At5g23250 (Succinate--CoA ligase [ADP-forming] subunit alpha-2, mitochondrial) in Arabidopsis thaliana

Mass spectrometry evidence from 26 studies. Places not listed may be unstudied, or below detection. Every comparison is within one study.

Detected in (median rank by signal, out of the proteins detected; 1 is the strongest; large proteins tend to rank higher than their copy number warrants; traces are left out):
root — rank 1000 of 6600 (5 studies, 560 to 1800)
seedling — rank 1400 of 5400 (7 studies, 400 to 2900)
shoot — rank 1800 of 5200 (4 studies, 900 to 2000)
cell suspension culture — rank 1900 of 4800 (1 study)
cultured cells — rank 1800 of 3500 (3 studies, 1100 to 2300)
seedling (Arabidopsis thaliana with Actinacidiphila bryophytorum) — rank 1500 of 2400 (1 study)
seed — rank 2800 of 7800 (1 study)
mature pollen — rank 2000 of 3700 (1 study)
whole plant — rank 2400 of 4900 (3 studies, 2100 to 5600)
leaf — rank 2200 of 3200 (3 studies, 1700 to 2200)

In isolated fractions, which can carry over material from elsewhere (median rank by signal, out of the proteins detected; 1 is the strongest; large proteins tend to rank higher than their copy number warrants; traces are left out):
cell suspension culture, soluble fraction — rank 610 of 6000 (1 study)

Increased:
imbibed (48 h) vs after-ripened seeds, monosomal fraction [seeds of Arabidopsis thaliana accession Cvi-0]: 2x (n=3)
Cvi-0 vs Col-0, imbibed seeds, polysomal fraction [seeds of Arabidopsis thaliana accession Cvi-0 vs seeds of Arabidopsis thaliana accession Col-0]: 2.9x (n=3)
carbon starvation vs control with carbon, in atg5 knockout [Arabidopsis thaliana plants]: 2.5x (n=4)
carbon starvation vs control with carbon, in atg8 nine-gene mutant [Arabidopsis thaliana plants]: 3.8x (n=4)

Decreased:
72 h white light vs 0 h (etiolated) [whole seedlings of Arabidopsis thaliana Col-0 grown 3 days in the dark]: 1.8x (n=3)
96 h white light vs 0 h (etiolated) [whole seedlings of Arabidopsis thaliana Col-0 grown 3 days in the dark]: 2.5x (n=3)
proUBQ10::sfGFP-MfnG (OMY-producing) vs wild type [shoots of 14-day-old Arabidopsis thaliana seedlings grown on MS Gelzan plates]: 1.7x (n=3)

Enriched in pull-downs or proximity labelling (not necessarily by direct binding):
MTF BirA mitochondrial pull-down vs wild-type control pull-down [streptavidin pull-downs of mitochondria from Arabidopsis thaliana root cell cultures]: 4.2x (n=3)
mRACE pull-down of MTF-labelled mitochondria vs wild-type negative control, root cultures [mRACE affinity purifications from Arabidopsis thaliana root cultures]: 3.9x (n=3)